# Putative leucine aminopeptidase 1 (Os12g0434400) in Oryza sativa [Q2QSB9]

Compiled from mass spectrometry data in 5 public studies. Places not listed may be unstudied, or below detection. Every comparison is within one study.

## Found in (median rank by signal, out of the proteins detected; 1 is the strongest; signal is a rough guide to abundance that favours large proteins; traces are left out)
* leaf (Oryza sativa with Magnaporthe oryzae)  rank 770 of 2300 (1 study)
* leaf  rank 1500 of 5200 (4 studies, 880 to 3000)
* seedling  rank 1900 of 4200 (1 study)

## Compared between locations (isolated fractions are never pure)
* seed vs leaf, in Oryza sativa: 7.8× lower (n=3)